Drosophila melanogaster mRpL10 (Large ribosomal subunit protein uL10m)

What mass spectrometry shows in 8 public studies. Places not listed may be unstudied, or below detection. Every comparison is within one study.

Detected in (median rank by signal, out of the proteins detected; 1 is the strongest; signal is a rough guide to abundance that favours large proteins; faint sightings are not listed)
- flight muscle; rank 1100 of 2200 (1 study)
- larva; rank 2200 of 5000 (1 study)
- head; rank 2600 of 5100 (2 studies, 2400 to 2700)
- prepupa; rank 3000 of 6900 (1 study)
- testis; rank 4000 of 5700 (1 study)

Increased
- heterozygous atg2 mutation vs mtDNA mutator alone, in whole third instar Drosophila melanogaster larvae: quantified only in mutator + atg2 (n=4)

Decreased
- POLγ exonuclease-deficient mtDNA mutator vs tamas wild-type control, in whole third instar Drosophila melanogaster larvae: quantified only in tamas control (n=4)

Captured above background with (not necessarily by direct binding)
- Hrp48-GFP pull-down vs GFP alone, in anti-GFP pull-downs from ovaries of transgenic Drosophila melanogaster flies: quantified only in Hrp48 (n=3)
- formaldehyde crosslinked vs non-crosslinked, in oligo-dT polyA+ RNA pull-downs from Drosophila S2 cells: 6-fold (n=3)